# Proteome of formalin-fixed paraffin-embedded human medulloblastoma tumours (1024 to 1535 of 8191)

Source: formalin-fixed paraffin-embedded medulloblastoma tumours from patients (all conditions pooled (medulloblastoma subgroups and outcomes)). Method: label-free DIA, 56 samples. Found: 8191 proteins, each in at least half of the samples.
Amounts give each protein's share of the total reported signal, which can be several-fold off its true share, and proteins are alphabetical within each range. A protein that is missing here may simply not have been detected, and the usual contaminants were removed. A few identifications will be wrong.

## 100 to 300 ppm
  AARSD1 (Alanyl-tRNA editing protein Aarsd1)
  AASDHPPT (L-aminoadipate-semialdehyde dehydrogenase-phosphopantetheinyl transferase)
  ABAT (4-aminobutyrate aminotransferase, mitochondrial)
  ABCF1 (ATP-binding cassette sub-family F member 1)
  ABHD14B (Putative protein-lysine deacylase ABHD14B)
  ABHD16A (Phosphatidylserine lipase ABHD16A)
  ABI2 (Abl interactor 2)
  ABLIM1 (Actin-binding LIM protein 1)
  ACACA (Acetyl-CoA carboxylase 1)
  ACADVL (Very long-chain specific acyl-CoA dehydrogenase, mitochondrial)
  ACAT2 (Acetyl-CoA acetyltransferase, cytosolic)
  ACOT7 (Cytosolic acyl coenzyme A thioester hydrolase)
  ACOT9 (Acyl-coenzyme A thioesterase 9, mitochondrial)
  ACP2 (Lysosomal acid phosphatase)
  ACTL6A (Actin-like protein 6A)
  ACTL6B (Actin-like protein 6B)
  ACTR1A (Alpha-centractin)
  ACYP2 (Acylphosphatase-2)
  ADD2 (Beta-adducin)
  ADD3 (Gamma-adducin)
  ADNP (Activity-dependent neuroprotector homeobox protein)
  ADPRS (ADP-ribosylhydrolase ARH3)
  AFDN (Afadin)
  AFG3L2 (Mitochondrial inner membrane m-AAA protease component AFG3L2)
  AGAP3 (Arf-GAP with GTPase, ANK repeat and PH domain-containing protein 3)
  AGL (Glycogen debranching enzyme)
  AGPAT1 (1-acyl-sn-glycerol-3-phosphate acyltransferase alpha)
  AHNAK (Neuroblast differentiation-associated protein AHNAK)
  AHSG (Alpha-2-HS-glycoprotein)
  AIFM1 (Apoptosis-inducing factor 1, mitochondrial)
  ALAD (Delta-aminolevulinic acid dehydratase)
  ALDH18A1 (Delta-1-pyrroline-5-carboxylate synthase)
  AMPD2 (AMP deaminase 2)
  ANK1 (Ankyrin-1)
  ANKFY1 (Rabankyrin-5)
  ANP32B (Acidic leucine-rich nuclear phosphoprotein 32 family member B)
  APOA2 (Apolipoprotein A-II)
  APOA4 (Apolipoprotein A-IV)
  ARF5 (ADP-ribosylation factor 5)
  ARID1A (AT-rich interactive domain-containing protein 1A)
  ARL3 (ADP-ribosylation factor-like protein 3)
  ARL6IP5 (PRA1 family protein 3)
  ASRGL1 (Isoaspartyl peptidase/L-asparaginase)
  ATAD3A (ATPase family AAA domain-containing protein 3A)
  ATP1A2 (Sodium/potassium-transporting ATPase subunit alpha-2)
  ATP1A3 (Sodium/potassium-transporting ATPase subunit alpha-3)
  ATP2B1 (Plasma membrane calcium-transporting ATPase 1)
  ATP5IF1 (ATPase inhibitor, mitochondrial)
  ATP5ME (ATP synthase F(0) complex subunit e, mitochondrial)
  ATP5MF (ATP synthase F(0) complex subunit f, mitochondrial)
  ATP5PD (ATP synthase peripheral stalk subunit d, mitochondrial)
  ATP5PF (ATP synthase peripheral stalk subunit F6, mitochondrial)
  ATP6V0D1 (V-type proton ATPase subunit d 1)
  ATXN10 (Ataxin-10)
  BAIAP2 (BAR/IMD domain-containing adapter protein 2)
  BAZ1B (Tyrosine-protein kinase BAZ1B)
  BCKDHA (2-oxoisovalerate dehydrogenase subunit alpha, mitochondrial)
  BLMH (Bleomycin hydrolase)
  BOLA2 (BolA-like protein 2)
  BPNT1 (3'(2'),5'-bisphosphate nucleotidase 1)
  BZW2 (eIF5-mimic protein 1)
  C1QC (Complement C1q subcomponent subunit C)
  CACNA2D2 (Voltage-dependent calcium channel subunit alpha-2/delta-2)
  CADM1 (Cell adhesion molecule 1)
  CADM4 (Cell adhesion molecule 4)
  CALU (Calumenin)
  CAP1 (Adenylyl cyclase-associated protein 1)
  CAPN2 (Calpain-2 catalytic subunit)
  CAPZA1 (F-actin-capping protein subunit alpha-1)
  CBR1 (Carbonyl reductase [NADPH] 1)
  CBX5 (Chromobox protein homolog 5)
  CCDC124 (Coiled-coil domain-containing protein 124)
  CDC37 (Hsp90 co-chaperone Cdc37)
  CDK11B (Cyclin-dependent kinase 11B)
  CDK5 (Cyclin-dependent kinase 5)
  CDK6 (Cyclin-dependent kinase 6)
  CELF2 (CUGBP Elav-like family member 2)
  CELF3 (CUGBP Elav-like family member 3)
  CFAP20 (Cilia- and flagella-associated protein 20)
  CGGBP1 (CGG triplet repeat-binding protein 1)
  CHCHD3 (MICOS complex subunit MIC19)
  CHMP1A (Charged multivesicular body protein 1a)
  CHTOP (Chromatin target of PRMT1 protein)
  CKAP5 (Cytoskeleton-associated protein 5)
  CLASP1 (CLIP-associating protein 1)
  CLIC4 (Chloride intracellular channel protein 4)
  CLIP2 (CAP-Gly domain-containing linker protein 2)
  CLNS1A (Methylosome subunit pICln)
  CLSTN1 (Calsyntenin-1)
  CLTA (Clathrin light chain A)
  CNPY2 (Protein canopy homolog 2)
  CNRIP1 (CB1 cannabinoid receptor-interacting protein 1)
  COL12A1 (Collagen alpha-1(XII) chain)
  COLGALT1 (Procollagen galactosyltransferase 1)
  COPB1 (Coatomer subunit beta)
  COPG2 (Coatomer subunit gamma-2)
  COPS2 (COP9 signalosome complex subunit 2)
  COPS6 (COP9 signalosome complex subunit 6)
  CORO2B (Coronin-2B)
  COTL1 (Coactosin-like protein)
  COX6B1 (Cytochrome c oxidase subunit 6B1)
  CP (Ceruloplasmin)
  CPSF3 (Cleavage and polyadenylation specificity factor subunit 3)
  CREB1 (Cyclic AMP-responsive element-binding protein 1)
  CRYL1 (Lambda-crystallin homolog)
  CSNK2B (Casein kinase II subunit beta)
  CSTF1 (Cleavage stimulation factor subunit 1)
  CSTF2 (Cleavage stimulation factor subunit 2)
  CTCF (Transcriptional repressor CTCF)
  CTNNA2 (Catenin alpha-2)
  CTSG (Cathepsin G)
  CUL1 (Cullin-1)
  CUL5 (Cullin-5)
  CXADR (Coxsackievirus and adenovirus receptor)
  CYB5B (Cytochrome b5 type B)
  CYFIP1 (Cytoplasmic FMR1-interacting protein 1)
  CYRIB (CYFIP-related Rac1 interactor B)
  DARS2 (Aspartate--tRNA ligase, mitochondrial)
  DBNL (Drebrin-like protein)
  DCAF7 (DDB1- and CUL4-associated factor 7)
  DCC (Netrin receptor DCC)
  DCN (Decorin)
  DDX18 (ATP-dependent RNA helicase DDX18)
  DDX19A (ATP-dependent RNA helicase DDX19A)
  DDX21 (Nucleolar RNA helicase 2)
  DERL1 (Derlin-1)
  DIS3 (Exosome complex exonuclease RRP44)
  DLG3 (Disks large homolog 3)
  DNAJA1 (DnaJ homolog subfamily A member 1)
  DNAJC11 (DnaJ homolog subfamily C member 11)
  DNAJC9 (DnaJ homolog subfamily C member 9)
  DNM1 (Dynamin-1)
  DNMT1 (DNA (cytosine-5)-methyltransferase 1)
  DOCK7 (Dedicator of cytokinesis protein 7)
  DYNC1I2 (Cytoplasmic dynein 1 intermediate chain 2)
  DYNC1LI1 (Cytoplasmic dynein 1 light intermediate chain 1)
  ECPAS (Proteasome adapter and scaffold protein ECM29)
  EDC4 (Enhancer of mRNA-decapping protein 4)
  EHD1 (EH domain-containing protein 1)
  EIF2B5 (Translation initiation factor eIF2B subunit epsilon)
  EIF3D (Eukaryotic translation initiation factor 3 subunit D)
  EIF3E (Eukaryotic translation initiation factor 3 subunit E)
  EIF3G (Eukaryotic translation initiation factor 3 subunit G)
  EIF3I (Eukaryotic translation initiation factor 3 subunit I)
  EIF3L (Eukaryotic translation initiation factor 3 subunit L)
  EIF4E (Eukaryotic translation initiation factor 4E)
  EIF4G1 (Eukaryotic translation initiation factor 4 gamma 1)
  EIF6 (Eukaryotic translation initiation factor 6)
  ELP3 (Elongator complex protein 3)
  EMC1 (ER membrane protein complex subunit 1)
  EMD (Emerin)
  EMILIN1 (EMILIN-1)
  ENAH (Protein enabled homolog)
  ENDOD1 (Endonuclease domain-containing 1 protein)
  EPB41 (Protein 4.1)
  EPB41L2 (Band 4.1-like protein 2)
  ERGIC1 (Endoplasmic reticulum-Golgi intermediate compartment protein 1)
  ERI3 (ERI1 exoribonuclease 3)
  ERP29 (Endoplasmic reticulum resident protein 29)
  ERP44 (Endoplasmic reticulum resident protein 44)
  ESYT1 (Extended synaptotagmin-1)
  ETFB (Electron transfer flavoprotein subunit beta)
  EXOC7 (Exocyst complex component 7)
  F13A1 (Coagulation factor XIII A chain)
  F2 (Prothrombin)
  FAM120C (Constitutive coactivator of PPAR-gamma-like protein 2)
  FAM171A2 (Protein FAM171A2)
  FARSA (Phenylalanine--tRNA ligase alpha subunit)
  FBLL1 (RNA 2'-O-methyltransferase FBLL1)
  FBLN5 (Fibulin-5)
  FBN1 (Fibrillin-1)
  FDPS (Farnesyl pyrophosphate synthase)
  FERMT3 (Fermitin family homolog 3)
  FIP1L1 (Pre-mRNA 3'-end-processing factor FIP1)
  FKBP1A (Peptidyl-prolyl cis-trans isomerase FKBP1A)
  FLII (Protein flightless-1 homolog)
  FLNB (Filamin-B)
  FLOT2 (Flotillin-2)
  FNBP1L (Formin-binding protein 1-like)
  FTO (Alpha-ketoglutarate-dependent dioxygenase FTO)
  FUBP3 (Far upstream element-binding protein 3)
  FXR1 (RNA-binding protein FXR1)
  GAA (Lysosomal alpha-glucosidase)
  GAR1 (H/ACA ribonucleoprotein complex subunit 1)
  GATAD2B (Transcriptional repressor p66-beta)
  GCA (Grancalcin)
  GCLC (Glutamate--cysteine ligase catalytic subunit)
  GCN1 (Stalled ribosome sensor GCN1)
  GIT1 (ARF GTPase-activating protein GIT1)
  GLG1 (Golgi apparatus protein 1)
  GNAI1 (Guanine nucleotide-binding protein G(i) subunit alpha-1)
  GNAI2 (Guanine nucleotide-binding protein G(i) subunit alpha-2)
  GNAQ (Guanine nucleotide-binding protein G(q) subunit alpha)
  GNE (Bifunctional UDP-N-acetylglucosamine 2-epimerase/N-acetylmannosamine kinase)
  GPC2 (Glypican-2)
  GPM6A (Neuronal membrane glycoprotein M6-a)
  GPSM1 (G-protein-signaling modulator 1)
  GPX1 (Glutathione peroxidase 1)
  GSTM2 (Glutathione S-transferase Mu 2)
  GSTM3 (Glutathione S-transferase Mu 3)
  GTPBP1 (GTP-binding protein 1)
  GUK1 (Guanylate kinase)
  GUSB (Beta-glucuronidase)
  GYG1 (Glycogenin-1)
  HAGH (Hydroxyacylglutathione hydrolase, mitochondrial)
  HARS1 (Histidine--tRNA ligase, cytoplasmic)
  HBG1 (Hemoglobin subunit gamma-1)
  HDDC2 (5'-deoxynucleotidase HDDC2)
  HDHD2 (Haloacid dehalogenase-like hydrolase domain-containing protein 2)
  HDLBP (Vigilin)
  HEBP2 (Heme-binding protein 2)
  HIBCH (3-hydroxyisobutyryl-CoA hydrolase, mitochondrial)
  HNRNPLL (Heterogeneous nuclear ribonucleoprotein L-like)
  HPCAL1 (Hippocalcin-like protein 1)
  HSPA4L (Heat shock 70 kDa protein 4L)
  HSPH1 (Heat shock protein 105 kDa)
  IARS2 (Isoleucine--tRNA ligase, mitochondrial)
  IDH3B (Isocitrate dehydrogenase [NAD] subunit beta, mitochondrial)
  IGFBPL1 (Insulin-like growth factor-binding protein-like 1)
  IGHG2 (Immunoglobulin heavy constant gamma 2)
  IGKV2-30 (Immunoglobulin kappa variable 2-30)
  IGKV4-1 (Immunoglobulin kappa variable 4-1)
  IGLV1-47 (Immunoglobulin lambda variable 1-47)
  IK (Protein Red)
  ILKAP (Integrin-linked kinase-associated serine/threonine phosphatase 2C)
  IMPA1 (Inositol monophosphatase 1)
  IMPDH2 (Inosine-5'-monophosphate dehydrogenase 2)
  ISOC1 (Isochorismatase domain-containing protein 1)
  ITIH2 (Inter-alpha-trypsin inhibitor heavy chain H2)
  ITIH4 (Inter-alpha-trypsin inhibitor heavy chain H4)
  ITSN1 (Intersectin-1)
  IVD (Isovaleryl-CoA dehydrogenase, mitochondrial)
  KARS1 (Lysine--tRNA ligase)
  KBTBD11 (Kelch repeat and BTB domain-containing protein 11)
  KIF2A (Kinesin-like protein KIF2A)
  KNG1 (Kininogen-1)
  LAMA4 (Laminin subunit alpha-4)
  LAMP1 (Lysosome-associated membrane glycoprotein 1)
  LAMTOR1 (Ragulator complex protein LAMTOR1)
  LARP1 (La-related protein 1)
  LCMT1 (Leucine carboxyl methyltransferase 1)
  LEMD2 (LEM domain-containing protein 2)
  LETM1 (Mitochondrial proton/calcium exchanger protein)
  LGALS3 (Galectin-3)
  LGALS3BP (Galectin-3-binding protein)
  LIG3 (DNA ligase 3)
  LLGL1 (Lethal(2) giant larvae protein homolog 1)
  LNPK (Endoplasmic reticulum junction formation protein lunapark)
  LRRC40 (Leucine-rich repeat-containing protein 40)
  LRRC59 (Leucine-rich repeat-containing protein 59)
  LUC7L (Putative RNA-binding protein Luc7-like 1)
  LUC7L3 (Luc7-like protein 3)
  MAP1S (Microtubule-associated protein 1S)
  MAP4K4 (Mitogen-activated protein kinase kinase kinase kinase 4)
  MAPK3 (Mitogen-activated protein kinase 3)
  MAPRE1 (Microtubule-associated protein RP/EB family member 1)
  MAPRE3 (Microtubule-associated protein RP/EB family member 3)
  MARS1 (Methionine--tRNA ligase, cytoplasmic)
  MCCC2 (Methylcrotonoyl-CoA carboxylase beta chain, mitochondrial)
  MECP2 (Methyl-CpG-binding protein 2)
  MOGS (Mannosyl-oligosaccharide glucosidase)
  MPO (Myeloperoxidase)
  MRE11 (Double-strand break repair protein MRE11)
  MTA1 (Metastasis-associated protein MTA1)
  MTA2 (Metastasis-associated protein MTA2)
  MTAP (S-methyl-5'-thioadenosine phosphorylase)
  MTCL3 (Microtubule cross-linking factor 3)
  NAE1 (NEDD8-activating enzyme E1 regulatory subunit)
  NAPRT (Nicotinate phosphoribosyltransferase)
  NAT10 (RNA cytidine acetyltransferase)
  NCBP1 (Nuclear cap-binding protein subunit 1)
  NDRG3 (Protein NDRG3)
  NDUFA10 (NADH dehydrogenase [ubiquinone] 1 alpha subcomplex subunit 10, mitochondrial)
  NDUFA2 (NADH dehydrogenase [ubiquinone] 1 alpha subcomplex subunit 2)
  NDUFA9 (NADH dehydrogenase [ubiquinone] 1 alpha subcomplex subunit 9, mitochondrial)
  NDUFB10 (NADH dehydrogenase [ubiquinone] 1 beta subcomplex subunit 10)
  NDUFB4 (NADH dehydrogenase [ubiquinone] 1 beta subcomplex subunit 4)
  NDUFV2 (NADH dehydrogenase [ubiquinone] flavoprotein 2, mitochondrial)
  NFIA (Nuclear factor 1 A-type)
  NFIX (Nuclear factor 1 X-type)
  NHERF1 (Na(+)/H(+) exchange regulatory cofactor NHE-RF1)
  NHLRC2 (NHL repeat-containing protein 2)
  NHP2 (H/ACA ribonucleoprotein complex subunit 2)
  NIBAN2 (Protein Niban 2)
  NLN (Neurolysin, mitochondrial)
  NME3 (Nucleoside diphosphate kinase 3)
  NOLC1 (Nucleolar and coiled-body phosphoprotein 1)
  NPLOC4 (Nuclear protein localization protein 4 homolog)
  NRAS (GTPase NRas)
  NSUN2 (RNA cytosine C(5)-methyltransferase NSUN2)
  NT5DC2 (5'-nucleotidase domain-containing protein 2)
  NTPCR (Cancer-related nucleoside-triphosphatase)
  NUDT16 (U8 snoRNA-decapping enzyme)
  NUP107 (Nuclear pore complex protein Nup107)
  NUP133 (Nuclear pore complex protein Nup133)
  NUP153 (Nuclear pore complex protein Nup153)
  NUP155 (Nuclear pore complex protein Nup155)
  NUP160 (Nuclear pore complex protein Nup160)
  NUP205 (Nuclear pore complex protein Nup205)
  NUP210 (Nuclear pore membrane glycoprotein 210)
  NUP50 (Nuclear pore complex protein Nup50)
  NUP98 (Nuclear pore complex protein Nup98-Nup96)
  OCIAD1 (OCIA domain-containing protein 1)
  OGT (UDP-N-acetylglucosamine--peptide N-acetylglucosaminyltransferase 110 kDa subunit)
  OSBP (Oxysterol-binding protein 1)
  OXCT1 (Succinyl-CoA:3-ketoacid coenzyme A transferase 1, mitochondrial)
  PACS1 (Phosphofurin acidic cluster sorting protein 1)
  PAK2 (Serine/threonine-protein kinase PAK 2)
  PALLD (Palladin)
  PALM (Paralemmin-1)
  PBRM1 (Protein polybromo-1)
  PC (Pyruvate carboxylase, mitochondrial)
  PCCA (Propionyl-CoA carboxylase alpha chain, mitochondrial)
  PCCB (Propionyl-CoA carboxylase beta chain, mitochondrial)
  PDAP1 (28 kDa heat- and acid-stable phosphoprotein)
  PDCD10 (Programmed cell death protein 10)
  PDCD5 (Programmed cell death protein 5)
  PDE6D (Retinal rod rhodopsin-sensitive cGMP 3',5'-cyclic phosphodiesterase subunit delta)
  PDLIM1 (PDZ and LIM domain protein 1)
  PDS5B (Sister chromatid cohesion protein PDS5 homolog B)
  PDXK (Pyridoxal kinase)
  PEA15 (Astrocytic phosphoprotein PEA-15)
  PELP1 (Proline-, glutamic acid- and leucine-rich protein 1)
  PFKP (ATP-dependent 6-phosphofructokinase, platelet type)
  PGM2 (Phosphopentomutase)
  PGM2L1 (Glucose 1,6-bisphosphate synthase)
  PHF5A (PHD finger-like domain-containing protein 5A)
  PHYHIPL (Phytanoyl-CoA hydroxylase-interacting protein-like)
  PLCG1 (1-phosphatidylinositol 4,5-bisphosphate phosphodiesterase gamma-1)
  PLD3 (5'-3' exonuclease PLD3)
  PLG (Plasminogen)
  PLIN3 (Perilipin-3)
  PLPBP (Pyridoxal phosphate homeostasis protein)
  PNPT1 (Polyribonucleotide nucleotidyltransferase 1, mitochondrial)
  PODXL (Podocalyxin)
  POGZ (Pogo transposable element with ZNF domain)
  POLDIP3 (Polymerase delta-interacting protein 3)
  POLR2C (DNA-directed RNA polymerase II subunit RPB3)
  POSTN (Periostin)
  PPIH (Peptidyl-prolyl cis-trans isomerase H)
  PPP1CB (Serine/threonine-protein phosphatase PP1-beta catalytic subunit)
  PPP2R5D (Serine/threonine-protein phosphatase 2A 56 kDa regulatory subunit delta isoform)
  PQBP1 (Polyglutamine-binding protein 1)
  PRKRA (Interferon-inducible double-stranded RNA-dependent protein kinase activator A)
  PRPF4 (U4/U6 small nuclear ribonucleoprotein Prp4)
  PRPF40A (Pre-mRNA-processing factor 40 homolog A)
  PRPSAP2 (Phosphoribosyl pyrophosphate synthase-associated protein 2)
  PRXL2A (Peroxiredoxin-like 2A)
  PSMA2 (Proteasome subunit alpha type-2)
  PSMA6 (Proteasome subunit alpha type-6)
  PSMB7 (Proteasome subunit beta type-7)
  PSMD14 (26S proteasome non-ATPase regulatory subunit 14)
  PSMD4 (26S proteasome non-ATPase regulatory subunit 4)
  PSMD7 (26S proteasome non-ATPase regulatory subunit 7)
  PSMD8 (26S proteasome non-ATPase regulatory subunit 8)
  PSME1 (Proteasome activator complex subunit 1)
  PSPH (Phosphoserine phosphatase)
  PTK7 (Inactive tyrosine-protein kinase 7)
  PTPA (Serine/threonine-protein phosphatase 2A activator)
  PURB (Transcriptional regulator protein Pur-beta)
  RAB1A (Ras-related protein Rab-1A)
  RAB3GAP2 (Rab3 GTPase-activating protein non-catalytic subunit)
  RAB8A (Ras-related protein Rab-8A)
  RAD21 (Double-strand-break repair protein rad21 homolog)
  RAE1 (mRNA export factor RAE1)
  RALYL (RNA-binding Raly-like protein)
  RAMAC (RNA guanine-N7 methyltransferase activating subunit)
  RANBP2 (E3 SUMO-protein ligase RanBP2)
  RANBP3 (Ran-binding protein 3)
  RANGAP1 (Ran GTPase-activating protein 1)
  RAP1A (Ras-related protein Rap-1A)
  RAP1GDS1 (Rap1 GTPase-GDP dissociation stimulator 1)
  RBBP4 (Histone-binding protein RBBP4)
  RBBP9 (Serine hydrolase RBBP9)
  RBM15B (Putative RNA-binding protein 15B)
  RBM8A (RNA-binding protein 8A)
  RBMXL1 (RNA binding motif protein, X-linked-like-1)
  RDH11 (Retinol dehydrogenase 11)
  RDH14 (Retinol dehydrogenase 14)
  RDX (Radixin)
  RECQL (ATP-dependent DNA helicase Q1)
  RNH1 (Ribonuclease inhibitor)
  RO60 (RNA-binding protein RO60)
  RPA2 (Replication protein A 32 kDa subunit)
  RPL19 (Large ribosomal subunit protein eL19)
  RPL27 (Large ribosomal subunit protein eL27)
  RPL30 (Large ribosomal subunit protein eL30)
  RPL37A (Large ribosomal subunit protein eL43)
  RPL38 (Large ribosomal subunit protein eL38)
  RPRD1A (Regulation of nuclear pre-mRNA domain-containing protein 1A)
  RPS24 (Small ribosomal subunit protein eS24)
  RPS29 (Small ribosomal subunit protein uS14)
  RTCA (RNA 3'-terminal phosphate cyclase)
  RTN4 (Reticulon-4)
  RUFY3 (Protein RUFY3)
  S100A4 (Protein S100-A4)
  S100A6 (Protein S100-A6)
  S100A9 (Protein S100-A9)
  SACM1L (Phosphatidylinositol-3-phosphatase SAC1)
  SAE1 (SUMO-activating enzyme subunit 1)
  SAFB2 (Scaffold attachment factor B2)
  SAMM50 (Sorting and assembly machinery component 50 homolog)
  SAR1A (Small COPII coat GTPase SAR1A)
  SBDS (Ribosome maturation protein SBDS)
  SCARB2 (Lysosome membrane protein 2)
  SCRIB (Protein scribble homolog)
  SDHA (Succinate dehydrogenase [ubiquinone] flavoprotein subunit, mitochondrial)
  SDHB (Succinate dehydrogenase [ubiquinone] iron-sulfur subunit, mitochondrial)
  SEC16A (Protein transport protein Sec16A)
  SEC61B (Protein transport protein Sec61 subunit beta)
  SELENOH (Selenoprotein H)
  SEPHS1 (Selenide, water dikinase 1)
  SEPTIN8 (Septin-8)
  SERBP1 (SERPINE1 mRNA-binding protein 1)
  SF3A2 (Splicing factor 3A subunit 2)
  SGTA (Small glutamine-rich tetratricopeptide repeat-containing protein alpha)
  SH3GL2 (Endophilin-A1)
  SH3GLB2 (Endophilin-B2)
  SLC25A12 (Electrogenic aspartate/glutamate antiporter SLC25A12, mitochondrial)
  SLC25A22 (Mitochondrial glutamate carrier 1)
  SLC25A24 (Mitochondrial adenyl nucleotide antiporter SLC25A24)
  SLC3A2 (Amino acid transporter heavy chain SLC3A2)
  SLIRP (SRA stem-loop-interacting RNA-binding protein, mitochondrial)
  SMARCA4 (SWI/SNF-related matrix-associated actin-dependent regulator of chromatin subfamily A member 4)
  SMARCC2 (SWI/SNF complex subunit SMARCC2)
  SMARCE1 (SWI/SNF-related matrix-associated actin-dependent regulator of chromatin subfamily E member 1)
  SMCHD1 (Structural maintenance of chromosomes flexible hinge domain-containing protein 1)
  SMS (Spermine synthase)
  SNRNP40 (U5 small nuclear ribonucleoprotein 40 kDa protein)
  SNRPA (U1 small nuclear ribonucleoprotein A)
  SNRPB2 (U2 small nuclear ribonucleoprotein B'')
  SNRPC (U1 small nuclear ribonucleoprotein C)
  SNRPE (Small nuclear ribonucleoprotein E)
  SNX12 (Sorting nexin-12)
  SOD1 (Superoxide dismutase [Cu-Zn])
  SORD (Sorbitol dehydrogenase)
  SPIN1 (Spindlin-1)
  SPTB (Spectrin beta chain, erythrocytic)
  SRC (Proto-oncogene tyrosine-protein kinase Src)
  SRP68 (Signal recognition particle subunit SRP68)
  SRSF5 (Serine/arginine-rich splicing factor 5)
  SRSF6 (Serine/arginine-rich splicing factor 6)
  SSB (Lupus La protein)
  SSR1 (Translocon-associated protein subunit alpha)
  SSR4 (Translocon-associated protein subunit delta)
  STAT3 (Signal transducer and activator of transcription 3)
  STRAP (Serine-threonine kinase receptor-associated protein)
  STX12 (Syntaxin-12)
  SUCLA2 (Succinate--CoA ligase [ADP-forming] subunit beta, mitochondrial)
  SUGT1 (Protein SGT1 homolog)
  SUN2 (SUN domain-containing protein 2)
  SUPT5H (Transcription elongation factor SPT5)
  SYNJ1 (Synaptojanin-1)
  SYNM (Synemin)
  TBCC (Tubulin-specific chaperone C)
  TBCD (Tubulin-specific chaperone D)
  TFRC (Transferrin receptor protein 1)
  TGM2 (Protein-glutamine gamma-glutamyltransferase 2)
  TIA1 (Cytotoxic granule associated RNA binding protein TIA1)
  TIGAR (Fructose-2,6-bisphosphatase TIGAR)
  TIMM13 (Mitochondrial import inner membrane translocase subunit Tim13)
  TIPRL (TIP41-like protein)
  TJP1 (Tight junction protein 1)
  TKFC (Triokinase/FMN cyclase)
  TMEM11 (Transmembrane protein 11, mitochondrial)
  TMEM33 (Transmembrane protein 33)
  TMSB4X (Thymosin beta-4)
  TMX4 (Thioredoxin-related transmembrane protein 4)
  TNPO2 (Transportin-2)
  TOLLIP (Toll-interacting protein)
  TOMM70 (Mitochondrial import receptor subunit TOM70)
  TOR1AIP1 (Torsin-1A-interacting protein 1)
  TPP2 (Tripeptidyl-peptidase 2)
  TPR (Nucleoprotein TPR)
  TRAPPC1 (Trafficking protein particle complex subunit 1)
  TRAPPC3 (Trafficking protein particle complex subunit 3)
  TSNAX (Translin-associated protein X)
  TUBGCP2 (Gamma-tubulin complex component 2)
  UBA3 (NEDD8-activating enzyme E1 catalytic subunit)
  UBA6 (Ubiquitin-like modifier-activating enzyme 6)
  UBAP2L (Ubiquitin-associated protein 2-like)
  UBE2K (Ubiquitin-conjugating enzyme E2 K)
  UBE3A (Ubiquitin-protein ligase E3A)
  UCHL5 (Ubiquitin carboxyl-terminal hydrolase isozyme L5)
  UFL1 (E3 UFM1-protein ligase 1)
  UMPS (Uridine 5'-monophosphate synthase)
  UPF1 (Regulator of nonsense transcripts 1)
  UQCRFS1 (Cytochrome b-c1 complex subunit Rieske, mitochondrial)
  UQCRQ (Cytochrome b-c1 complex subunit 8)
  USP10 (Ubiquitin carboxyl-terminal hydrolase 10)
  USP14 (Ubiquitin carboxyl-terminal hydrolase 14)
  USP9X (Ubiquitin carboxyl-terminal hydrolase 9X)
  VAPA (Vesicle-associated membrane protein-associated protein A)
  VASP (Vasodilator-stimulated phosphoprotein)
  VAT1L (Synaptic vesicle membrane protein VAT-1 homolog-like)
  VCAN (Versican core protein)
  VPS26A (Vacuolar protein sorting-associated protein 26A)
  VPS26B (Vacuolar protein sorting-associated protein 26B)
  VWF (von Willebrand factor)
  WDR18 (WD repeat-containing protein 18)
  WDR82 (WD repeat-containing protein 82)
  WRNIP1 (ATPase WRNIP1)
  XAB2 (Pre-mRNA-splicing factor SYF1)
  XPNPEP1 (Xaa-Pro aminopeptidase 1)
  XRN2 (5'-3' exoribonuclease 2)
  YARS1 (Tyrosine--tRNA ligase, cytoplasmic)
  YKT6 (Synaptobrevin homolog YKT6)
  YLPM1 (YLP motif-containing protein 1)
  YTHDC1 (YTH domain-containing protein 1)
  YWHAB (14-3-3 protein beta/alpha)
  ZNF326 (DBIRD complex subunit ZNF326)
  ZNF638 (Zinc finger protein 638)